Organic acids and sugar phosphates in mouse macrophages that engulfed necrotic human Jurkat cells (4 h, negative ion mode)

Cultured mouse macrophages were fed fluorescently labelled heat-killed Jurkat T cells, and four hours later the macrophages that had engulfed them were sorted out. Their metabolites were measured by liquid chromatography–mass spectrometry in negative ion mode, which captures acids, sugars and phosphorylated intermediates of central carbon metabolism. The extract includes material from the engulfed human cells as well as the macrophages' own metabolites.

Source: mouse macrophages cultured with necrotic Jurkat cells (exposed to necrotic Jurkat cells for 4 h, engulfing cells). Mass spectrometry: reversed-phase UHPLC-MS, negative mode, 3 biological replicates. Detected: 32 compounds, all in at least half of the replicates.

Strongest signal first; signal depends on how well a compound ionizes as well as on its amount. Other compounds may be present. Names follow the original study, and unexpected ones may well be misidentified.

Phosphate
Pyrophosphate
Itaconic acid
Lactic acid
Glucose
Citric acid
Phosphoethanolamine
Glucose 6-phosphate
Malic acid
Pyruvic acid
Uric acid
Glucono-1,5-lactone
Glyceraldehyde 3-phosphate or Dihydroxyacetone phosphate
2-Hydroxyglutaric acid or Citramalic acid
Fructose 1,6-bisphosphate
Uracil
Glutathione
Oxaloacetic acid
Ribose 1-phosphate
Ascorbic acid
Succinic acid
cIMP
2-Oxoadipic acid
Ornithine
Sedoheptulose 1-phosphate
N-Formylkynurenine
Glycerol 3-phosphate
Maltose
N-Glycolylneuraminic acid
9-Oxononanoic acid
Fumaric acid
UTP

Phosphate and pyrophosphate dominate, followed by itaconic acid, lactate and glucose. Itaconate is made mainly by activated myeloid cells via IRG1 (ACOD1), so it most likely comes from the macrophages rather than the engulfed T cells.